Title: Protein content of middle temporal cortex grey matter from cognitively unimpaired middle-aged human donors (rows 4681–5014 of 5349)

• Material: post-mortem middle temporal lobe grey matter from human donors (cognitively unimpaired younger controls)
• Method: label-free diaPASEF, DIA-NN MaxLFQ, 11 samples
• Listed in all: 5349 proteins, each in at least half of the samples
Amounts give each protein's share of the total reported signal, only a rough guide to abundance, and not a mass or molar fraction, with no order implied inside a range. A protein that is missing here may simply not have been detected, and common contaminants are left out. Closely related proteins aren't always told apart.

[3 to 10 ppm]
readthrough, Ribosomal protein L2 C-terminal domain-containing protein (A0A669KAX9); ABC-type oligopeptide transporter ABCB9 (ABCB9) [Q9NP78]; Alpha/beta hydrolase domain-containing protein 17C (ABHD17C) [Q6PCB6]; Double-stranded RNA-specific editase 1 (ADARB1) [P78563]; Adhesion G protein-coupled receptor B1 (ADGRB1) [O14514]; Adenylate kinase isoenzyme 6 (AK6) [Q9Y3D8]; Aldo-keto reductase family 7 member A3 (AKR7A3) [O95154]; Isoform of Q9Y673, ALG5 dolichyl-phosphate beta-glucosyltransferase (ALG5) [A0A7P0T882]; E3 ubiquitin-protein ligase AMFR (AMFR) [Q9UKV5]; Ankyrin repeat domain-containing protein 24 (ANKRD24) [Q8TF21].
Ankyrin repeat and SAM domain-containing protein 1A (ANKS1A) [Q92625]; Anoctamin-6 (ANO6) [Q4KMQ2]; Aminopeptidase N (ANPEP) [P15144]; ADP-ribosylation factor GTPase-activating protein 3 (ARFGAP3) [Q9NP61]; Rho GTPase-activating protein 33 (ARHGAP33) [O14559]; Rho guanine nucleotide exchange factor 25 (ARHGEF25) [Q86VW2]; Rho guanine nucleotide exchange factor 37 (ARHGEF37) [A1IGU5]; Rho guanine nucleotide exchange factor 4 (ARHGEF4) [Q9NR80]; ADP-ribosylation factor-like protein 4C (ARL4C) [P56559]; Armadillo repeat-containing X-linked protein 2 (ARMCX2) [Q7L311].
Acid-sensing ion channel 1 (ASIC1) [P78348]; Aspartoacylase (ASPA) [P45381]; Aspartate beta-hydroxylase domain-containing protein 1 (ASPHD1) [Q5U4P2]; Autophagy-related protein 101 (ATG101) [Q9BSB4]; Autophagy-related protein 13 (ATG13) [O75143]; Attractin (ATRN) [O75882]; Transcriptional regulator ATRX (ATRX) [P46100]; Beta-1,4 N-acetylgalactosaminyltransferase 1 (B4GALNT1) [Q00973]; BBSome complex member BBS1 (BBS1) [Q8NFJ9]; BRCA2 and CDKN1A-interacting protein (BCCIP) [Q9P287].
BET1 homolog (BET1) [O15155]; Biglycan (BGN) [P21810]; Bridging integrator 3 (BIN3) [Q9NQY0]; BolA-like protein 2 (BOLA2) [Q9H3K6]; Golgi-resident adenosine 3',5'-bisphosphate 3'-phosphatase (BPNT2) [Q9NX62]; Protein BUD31 homolog (BUD31) [P41223]; Uncharacterized protein C2orf72 (C2orf72) [A6NCS6]; UPF0598 protein C8orf82 (C8orf82) [Q6P1X6]; Complement component C9 (C9) [P02748]; Carbonic anhydrase-related protein (CA8) [P35219].
Voltage-dependent L-type calcium channel subunit alpha-1C (CACNA1C) [Q13936]; Caskin-2 (CASKIN2) [Q8WXE0]; Centriolar coiled-coil protein of 110 kDa (CCP110) [O43303]; CD109 antigen (CD109) [Q6YHK3]; CD2 antigen cytoplasmic tail-binding protein 2 (CD2BP2) [O95400]; Cyclin-dependent kinase 4 inhibitor D (CDKN2D) [P55273]; CUGBP Elav-like family member 6 (CELF6) [Q96J87]; Ceramide synthase 2 (CERS2) [Q96G23]; Ceramide synthase 6 (CERS6) [Q6ZMG9]; Ceramide transfer protein (CERT1) [Q9Y5P4].
Cilia- and flagella-associated protein 36 (CFAP36) [Q96G28]; Cingulin-like protein 1 (CGNL1) [Q0VF96]; Chromosome alignment-maintaining phosphoprotein 1 (CHAMP1) [Q96JM3]; Lipid scramblase CLPTM1L (CLPTM1L) [Q96KA5]; Citramalyl-CoA lyase, mitochondrial (CLYBL) [Q8N0X4]; Cap-specific mRNA (nucleoside-2'-O-)-methyltransferase 1 (CMTR1) [Q8N1G2]; Beta-Ala-His dipeptidase (CNDP1) [Q96KN2]; CCR4-NOT transcription complex subunit 3 (CNOT3) [O75175]; Protein cordon-bleu (COBL) [O75128]; Conserved oligomeric Golgi complex subunit 2 (COG2) [Q14746].
Conserved oligomeric Golgi complex subunit 3 (COG3) [Q96JB2]; Conserved oligomeric Golgi complex subunit 4 (COG4) [Q9H9E3]; Collagen alpha-2(I) chain (COL1A2) [P08123]; Ceruloplasmin (CP) [P00450]; Cytoplasmic polyadenylation element-binding protein 3 (CPEB3) [Q8NE35]; Cleavage and polyadenylation specificity factor subunit 1 (CPSF1) [Q10570]; Cleavage and polyadenylation specificity factor subunit 2 (CPSF2) [Q9P2I0]; D-ribitol-5-phosphate cytidylyltransferase (CRPPA) [A4D126]; CUB and sushi domain-containing protein 1 (CSMD1) [Q96PZ7]; Cleavage stimulation factor subunit 3 (CSTF3) [Q12996].
Cathepsin G (CTSG) [P08311]; Spliceosome-associated protein CWC27 homolog (CWC27) [Q6UX04]; DDB1- and CUL4-associated factor 1 (DCAF1) [Q9Y4B6]; DDB1- and CUL4-associated factor 8 (DCAF8) [Q5TAQ9]; Deoxycytidine kinase (DCK) [P27707]; Nucleolar RNA helicase 2 (DDX21) [Q9NR30]; ATP-dependent RNA helicase DDX24 (DDX24) [Q9GZR7]; DENN domain-containing protein 5A (DENND5A) [Q6IQ26]; DENN domain-containing protein 5B (DENND5B) [Q6ZUT9]; GATOR1 complex protein DEPDC5 (DEPDC5) [O75140].
Pre-mRNA-splicing factor ATP-dependent RNA helicase DHX16 (DHX16) [O60231]; Pre-mRNA-splicing factor ATP-dependent RNA helicase PRP16 (DHX38) [Q92620]; Exosome complex exonuclease RRP44 (DIS3) [Q9Y2L1]; DnaJ homolog subfamily C member 16 (DNAJC16) [Q9Y2G8]; Enhancer of mRNA-decapping protein 3 (EDC3) [Q96F86]; ELMO domain-containing protein 2 (ELMOD2) [Q8IZ81]; EMILIN-1 (EMILIN1) [Q9Y6C2]; Ectonucleoside triphosphate diphosphohydrolase 1 (ENTPD1) [P49961]; Band 4.1-like protein 4B (EPB41L4B) [Q9H329]; Ectopic P granules protein 5 homolog (EPG5) [Q9HCE0].
Epidermal growth factor receptor kinase substrate 8 (EPS8) [Q12929]; Exosome complex component MTR3 (EXOSC6) [Q5RKV6]; Protein FAM221A (FAM221A) [A4D161]; Protein FAM50A (FAM50A) [Q14320]; RNA 2'-O-methyltransferase FBLL1 (FBLL1) [A6NHQ2]; Fibulin-1 (FBLN1) [P23142]; F-box/WD repeat-containing protein 11 (FBXW11) [Q9UKB1]; Squalene synthase (FDFT1) [P37268]; Ferredoxin-2, mitochondrial (FDX2) [Q6P4F2]; Fermitin family homolog 3 (FERMT3) [Q86UX7].
Four and a half LIM domains protein 2 (FHL2) [Q14192]; Folliculin (FLCN) [Q8NFG4]; Fibronectin type-III domain-containing protein 3A (FNDC3A) [Q9Y2H6]; FERM domain-containing protein 8 (FRMD8) [Q9BZ67]; Gamma-aminobutyric acid receptor subunit alpha-4 (GABRA4) [P48169]; Transcriptional repressor p66-beta (GATAD2B) [Q8WXI9]; GRIP and coiled-coil domain-containing protein 2 (GCC2) [Q8IWJ2]; FAD-linked sulfhydryl oxidase ALR (GFER) [P55789]; Beta-galactosidase (GLB1) [P16278]; Guanine nucleotide-binding protein G(I)/G(S)/G(T) subunit beta-2 (GNB2) [P62879].
Dihydroxyacetone phosphate acyltransferase (GNPAT) [O15228]; Golgin subfamily A member 4 (GOLGA4) [Q13439]; Golgi phosphoprotein 3-like (GOLPH3L) [Q9H4A5]; Transcription initiation factor IIB (GTF2B) [Q00403]; General transcription factor 3C polypeptide 5 (GTF3C5) [Q9Y5Q8]; readthrough, Glutamyl-tRNA(Gln) amidotransferase subunit C, mitochondrial (H0YIV9); Intracellular hyaluronan-binding protein 4 (HABP4) [Q5JVS0]; Heme-binding protein 2 (HEBP2) [Q9Y5Z4]; Protein-cysteine N-palmitoyltransferase HHAT-like protein (HHATL) [Q9HCP6]; Protein Hikeshi (HIKESHI) [Q53FT3].
Hydroxymethylglutaryl-CoA lyase, mitochondrial (HMGCL) [P35914]; Intraflagellar transport protein 122 homolog (IFT122) [Q9HBG6]; Immunoglobulin superfamily member 1 (IGSF1) [Q8N6C5]; Immunoglobulin superfamily member 3 (IGSF3) [O75054]; Interleukin-6 receptor subunit beta (IL6ST) [P40189]; Integrin-linked kinase-associated serine/threonine phosphatase 2C (ILKAP) [Q9H0C8]; Inosine-5'-monophosphate dehydrogenase 1 (IMPDH1) [P20839]; Importin-8 (IPO8) [O15397]; Inositol 1,4,5-triphosphate receptor associated 1 (IRAG1) [Q9Y6F6]; Integrin alpha-2 (ITGA2) [P17301].
Inter-alpha-trypsin inhibitor heavy chain H2 (ITIH2) [P19823]; Janus kinase and microtubule-interacting protein 2 (JAKMIP2) [Q96AA8]; Josephin-2 (JOSD2) [Q8TAC2]; E3 ubiquitin-protein ligase KCMF1 (KCMF1) [Q9P0J7]; Inward rectifier potassium channel 4 (KCNJ4) [P48050]; BTB/POZ domain-containing protein KCTD4 (KCTD4) [Q8WVF5]; Importin subunit alpha-6 (KPNA5) [O15131]; Endoribonuclease LACTB2 (LACTB2) [Q53H82]; Laminin subunit alpha-4 (LAMA4) [Q16363]; Laminin subunit beta-1 (LAMB1) [P07942].
Laminin subunit gamma-3 (LAMC3) [Q9Y6N6]; Delta(14)-sterol reductase LBR (LBR) [Q14739]; DNA ligase 3 (LIG3) [P49916]; VIP36-like protein (LMAN2L) [Q9H0V9]; Phosphatidate phosphatase LPIN1 (LPIN1) [Q14693]; Lipoma-preferred partner (LPP) [Q93052]; Leucine-rich repeat-containing protein 75A (LRRC75A) [Q8NAA5]; Protein LSM14 homolog A (LSM14A) [Q8ND56]; Putative RNA-binding protein Luc7-like 1 (LUC7L) [Q9NQ29]; LYR motif-containing protein 9 (LYRM9) [A8MSI8].
Mesencephalic astrocyte-derived neurotrophic factor (MANF) [P55145]; C-Jun-amino-terminal kinase-interacting protein 1 (MAPK8IP1) [Q9UQF2]; Multiple C2 and transmembrane domain-containing protein 1 (MCTP1) [Q6DN14]; Magnesium-dependent phosphatase 1 (MDP1) [Q86V88]; Protein-L-histidine N-pros-methyltransferase (METTL9) [Q9H1A3]; Isoform of O60291, E3 ubiquitin-protein ligase (MGRN1) [K7EPJ5]; E3 ubiquitin-protein ligase MIB1 (MIB1) [Q86YT6]; [F-actin]-monooxygenase MICAL1 (MICAL1) [Q8TDZ2]; Mitoguardin 1 (MIGA1) [Q8NAN2]; Mitoguardin 2 (MIGA2) [Q7L4E1].
Myeloid cell nuclear differentiation antigen (MNDA) [P41218]; Motile sperm domain-containing protein 2 (MOSPD2) [Q8NHP6]; Myeloperoxidase (MPO) [P05164]; 3-mercaptopyruvate sulfurtransferase (MPST) [P25325]; Double-strand break repair protein MRE11 (MRE11) [P49959]; Large ribosomal subunit protein bL20m (MRPL20) [Q9BYC9]; Large ribosomal subunit protein mL48 (MRPL48) [Q96GC5]; Small ribosomal subunit protein uS11m (MRPS11) [P82912]; Small ribosomal subunit protein uS14m (MRPS14) [O60783]; Small ribosomal subunit protein uS5m (MRPS5) [P82675].
Magnesium transporter MRS2 homolog, mitochondrial (MRS2) [Q9HD23]; Methionyl-tRNA formyltransferase, mitochondrial (MTFMT) [Q96DP5]; Translation initiation factor IF-3, mitochondrial (MTIF3) [Q9H2K0]; Poly(A) RNA polymerase, mitochondrial (MTPAP) [Q9NVV4]; Methionine synthase (MTR) [Q99707]; Exosome RNA helicase MTR4 (MTREX) [P42285]; Mitochondrial ubiquitin ligase activator of NFKB 1 (MUL1) [Q969V5]; Multivesicular body subunit 12B (MVB12B) [Q9H7P6]; Myb-binding protein 1A (MYBBP1A) [Q9BQG0]; Myeloid-derived growth factor (MYDGF) [Q969H8].
Nucleus accumbens-associated protein 1 (NACC1) [Q96RE7]; Nuclear autoantigenic sperm protein (NASP) [P49321]; Negative elongation factor B (NELFB) [Q8WX92]; Neuropilin and tolloid-like protein 2 (NETO2) [Q8NC67]; Nuclear factor NF-kappa-B p105 subunit (NFKB1) [P19838]; 60S ribosomal export protein NMD3 (NMD3) [Q96D46]; Neurogenic locus notch homolog protein 2 (NOTCH2) [Q04721]; 5'-nucleotidase domain-containing protein 1 (NT5DC1) [Q5TFE4]; NEDD8 ultimate buster 1 (NUB1) [Q9Y5A7]; Nucleobindin-2 (NUCB2) [P80303].
8-oxo-dGDP phosphatase NUDT18 (NUDT18) [Q6ZVK8]; Diphosphoinositol polyphosphate phosphohydrolase NUDT4B (NUDT4B) [A0A024RBG1]; Protein OS-9 (OS9) [Q13438]; Oxysterol-binding protein-related protein 11 (OSBPL11) [Q9BXB4]; Paladin (PALD1) [Q9ULE6]; Partitioning defective 6 homolog alpha (PARD6A) [Q9NPB6]; Protein mono-ADP-ribosyltransferase PARP4 (PARP4) [Q9UKK3]; Protocadherin alpha-C2 (PCDHAC2) [Q9Y5I4]; PCI domain-containing protein 2 (PCID2) [Q5JVF3]; Phosducin-like protein 3 (PDCL3) [Q9H2J4].
Myomegalin (PDE4DIP) [Q5VU43]; Platelet-derived growth factor receptor beta (PDGFRB) [P09619]; PDZ and LIM domain protein 4 (PDLIM4) [P50479]; Sister chromatid cohesion protein PDS5 homolog B (PDS5B) [Q9NTI5]; Peroxisomal biogenesis factor 3 (PEX3) [P56589]; PH domain leucine-rich repeat-containing protein phosphatase 2 (PHLPP2) [Q6ZVD8]; PIH1 domain-containing protein 1 (PIH1D1) [Q9NWS0]; Phosphatidylinositol 3-kinase regulatory subunit beta (PIK3R2) [O00459]; Type 1 phosphatidylinositol 4,5-bisphosphate 4-phosphatase (PIP4P1) [Q86T03]; E3 ubiquitin-protein ligase Praja-2 (PJA2) [O43164].
Serine/threonine-protein kinase N2 (PKN2) [Q16513]; Plakophilin-2 (PKP2) [Q99959]; Phospholipase D1 (PLD1) [Q13393]; Phospholipase D2 (PLD2) [O14939]; Pleckstrin homology domain-containing family G member 5 (PLEKHG5) [O94827]; Plexin domain-containing protein 2 (PLXDC2) [Q6UX71]; Pogo transposable element with ZNF domain (POGZ) [Q7Z3K3]; Peptidyl-prolyl cis-trans isomerase E (PPIE) [Q9UNP9]; Peptidyl-prolyl cis-trans isomerase G (PPIG) [Q13427]; Apoptosis-stimulating of p53 protein 1 (PPP1R13B) [Q96KQ4].
Serine/threonine-protein phosphatase 4 regulatory subunit 3A (PPP4R3A) [Q6IN85]; Polyglutamine-binding protein 1 (PQBP1) [O60828]; Prolargin (PRELP) [P51888]; cGMP-dependent protein kinase 1 (PRKG1) [Q13976]; U4/U6 small nuclear ribonucleoprotein Prp4 (PRPF4) [O43172]; Proteasome assembly chaperone 1 (PSMG1) [O95456]; Protein tyrosine phosphatase domain-containing protein 1 (PTPDC1) [A2A3K4]; Receptor-type tyrosine-protein phosphatase C (PTPRC) [P08575]; Purine-rich element-binding protein gamma (PURG) [Q9UJV8]; Glutaminyl-peptide cyclotransferase-like protein (QPCTL) [Q9NXS2].
Ras-related protein Rab-11A (RAB11A) [P62491]; Prenylated Rab acceptor protein 1 (RABAC1) [Q9UI14]; Double-strand-break repair protein rad21 homolog (RAD21) [O60216]; RAF proto-oncogene serine/threonine-protein kinase (RAF1) [P04049]; Ras-specific guanine nucleotide-releasing factor RalGPS1 (RALGPS1) [Q5JS13]; Rap guanine nucleotide exchange factor 1 (RAPGEF1) [Q13905]; Rap guanine nucleotide exchange factor-like 1 (RAPGEFL1) [Q9UHV5]; RAS guanyl-releasing protein 2 (RASGRP2) [Q7LDG7]; Splicing factor 45 (RBM17) [Q96I25]; Protein RCC2 (RCC2) [Q9P258].
Replication factor C subunit 5 (RFC5) [P40937]; Rapamycin-insensitive companion of mTOR (RICTOR) [Q6R327]; RNA ligase 1 (RLIG1) [Q8N999]; Regulator of microtubule dynamics protein 2 (RMDN2) [Q96LZ7]; E3 ubiquitin-protein transferase RMND5A (RMND5A) [Q9H871]; E3 ubiquitin-protein ligase BRE1A (RNF20) [Q5VTR2]; E3 ubiquitin-protein ligase RNF31 (RNF31) [Q96EP0]; E3 ubiquitin-protein ligase BRE1B (RNF40) [O75150]; Roundabout homolog 1 (ROBO1) [Q9Y6N7]; Rho-associated protein kinase 1 (ROCK1) [Q13464].
RNA polymerase II-associated protein 3 (RPAP3) [Q9H6T3]; Ribosomal protein S6 kinase beta-1 (RPS6KB1) [P23443]; Ribosomal L1 domain-containing protein 1 (RSL1D1) [O76021]; Arginine/serine-rich coiled-coil protein 2 (RSRC2) [Q7L4I2]; Rhotekin (RTKN) [Q9BST9]; Protein S100-A9 (S100A9) [P06702]; Sphingosine 1-phosphate receptor 5 (S1PR5) [Q9H228]; Protein Smaug homolog 2 (SAMD4B) [Q5PRF9]; Store-operated calcium entry-associated regulatory factor (SARAF) [Q96BY9]; Protein sidekick-2 (SDK2) [Q58EX2].
Ethanolaminephosphotransferase 1 (SELENOI) [Q9C0D9]; Sestrin-1 (SESN1) [Q9Y6P5]; Sestrin-3 (SESN3) [P58005]; Splicing factor 3A subunit 2 (SF3A2) [Q15428]; Small G protein signaling modulator 2 (SGSM2) [O43147]; Sedoheptulokinase (SHPK) [Q9UHJ6]; Serine/threonine-protein kinase SIK2 (SIK2) [Q9H0K1]; Solute carrier family 25 member 32 (SLC25A32) [Q9H2D1]; Anion exchange protein 3 (SLC4A3) [P48751]; Sodium- and chloride-dependent glycine transporter 1 (SLC6A9) [P48067].
Mothers against decapentaplegic homolog 4 (SMAD4) [Q13485]; SWI/SNF-related matrix-associated actin-dependent regulator of chromatin subfamily A member 4 (SMARCA4) [P51532]; Nonsense-mediated mRNA decay factor SMG5 (SMG5) [Q9UPR3]; Sphingomyelin phosphodiesterase (SMPD1) [P17405]; SNF-related serine/threonine-protein kinase (SNRK) [Q9NRH2]; Sorting nexin-13 (SNX13) [Q9Y5W8]; Sorting nexin-16 (SNX16) [P57768]; Sorting nexin-19 (SNX19) [Q92543]; Sorting nexin-8 (SNX8) [Q9Y5X2]; Son of sevenless homolog 1 (SOS1) [Q07889].
Maspardin (SPG21) [Q9NZD8]; Spindlin-1 (SPIN1) [Q9Y657]; Serine palmitoyltransferase 1 (SPTLC1) [O15269]; Serine palmitoyltransferase 2 (SPTLC2) [O15270]; Isoform of Q8IYB3, Serine and arginine repetitive matrix 1 (SRRM1) [A0A0S2Z4Z6]; Serine/arginine-rich splicing factor 11 (SRSF11) [Q05519]; Serine/threonine-protein kinase 11-interacting protein (STK11IP) [Q8N1F8]; Transcription elongation factor SPT5 (SUPT5H) [O00267]; Synaptopodin-2 (SYNPO2) [Q9UMS6]; E3 ubiquitin-protein ligase synoviolin (SYVN1) [Q86TM6].
Antigen peptide transporter 1 (TAP1) [Q03518]; Isoform of Q03519, ABC-type antigen peptide transporter (TAP2) [X5CMH5]; TBC1 domain family member 22B (TBC1D22B) [Q9NU19]; Tubulin-specific chaperone A (TBCA) [O75347]; Thromboxane-A synthase (TBXAS1) [P24557]; Telomeric repeat-binding factor 2 (TERF2) [Q15554]; Transforming growth factor-beta-induced protein ig-h3 (TGFBI) [Q15582]; THUMP domain-containing protein 1 (THUMPD1) [Q9NXG2]; Thymocyte nuclear protein 1 (THYN1) [Q9P016]; Transmembrane protein 223 (TMEM223) [A0PJW6].
DGAT1/2-independent enzyme synthesizing storage lipids (TMEM68) [Q96MH6]; Tumor necrosis factor alpha-induced protein 8-like protein 3 (TNFAIP8L3) [Q5GJ75]; Tubulin polyglutamylase complex subunit 1 (TPGS1) [Q6ZTW0]; Thiopurine S-methyltransferase (TPMT) [P51580]; TNF receptor-associated factor 6 (TRAF6) [Q9Y4K3]; E3 ubiquitin-protein ligase TRIM33 (TRIM33) [Q9UPN9]; E3 ubiquitin-protein ligase TRIM47 (TRIM47) [Q96LD4]; Thyroid receptor-interacting protein 11 (TRIP11) [Q15643]; Tubulin gamma-1 chain (TUBG1) [P23258]; Gamma-tubulin complex component 6 (TUBGCP6) [Q96RT7].
UDP-N-acetylhexosamine pyrophosphorylase (UAP1) [Q16222]; Ubiquitin-associated domain-containing protein 2 (UBAC2) [Q8NBM4]; Ubiquilin-4 (UBQLN4) [Q9NRR5]; UBX domain-containing protein 7 (UBXN7) [O94888]; 2-hydroxyacylsphingosine 1-beta-galactosyltransferase (UGT8) [Q16880]; Protein unc-119 homolog A (UNC119) [Q13432]; Netrin receptor UNC5C (UNC5C) [O95185]; Uracil-DNA glycosylase (UNG) [P13051]; RING finger protein unkempt homolog (UNK) [Q9C0B0]; Ubiquitin-related modifier 1 (URM1) [Q9BTM9].
Ubiquitin carboxyl-terminal hydrolase 35 (USP35) [Q9P2H5]; Ubiquitin carboxyl-terminal hydrolase 39 (USP39) [Q53GS9]; Ubiquitin carboxyl-terminal hydrolase 48 (USP48) [Q86UV5]; Vasorin (VASN) [Q6EMK4]; Vasodilator-stimulated phosphoprotein (VASP) [P50552]; Vitronectin (VTN) [P04004]; WD repeat domain phosphoinositide-interacting protein 3 (WDR45B) [Q5MNZ6]; WAS/WASL-interacting protein family member 3 (WIPF3) [A6NGB9]; NEDD4-like E3 ubiquitin-protein ligase WWP2 (WWP2) [O00308]; 5'-3' exoribonuclease 1 (XRN1) [Q8IZH2].
5'-3' exoribonuclease 2 (XRN2) [Q9H0D6]; Protein YIF1A (YIF1A) [O95070]; Palmitoyltransferase ZDHHC17 (ZDHHC17) [Q8IUH5]; Zinc finger protein 512 (ZNF512) [Q96ME7].